argC (N-acetyl-gamma-glutamyl-phosphate reductase) in Staphylococcus aureus [Q2FK78]

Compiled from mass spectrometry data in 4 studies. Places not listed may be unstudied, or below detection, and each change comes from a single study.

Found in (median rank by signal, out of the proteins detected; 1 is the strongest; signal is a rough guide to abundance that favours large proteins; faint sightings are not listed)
- cultured cells | #900 of 1400 (1 study)

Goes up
- ciprofloxacin-resistant Staphylococcus aureus (strain NCTC 8325 background) | A549 cell infection environment vs TSB medium | 2.9-fold (n=3)
- Staphylococcus aureus JE2 (MRSA) cultures grown on agar | growth in milk vs growth on BHI | quantified only in Milk (n=5)

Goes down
- cells of Staphylococcus aureus USA300 LAC grown in TSB | 6 h vs 3 h of growth | 1.8-fold (n=4)
- cells of Staphylococcus aureus USA300 LAC grown in TSB | 16 h vs 3 h of growth | 1.7-fold (n=4)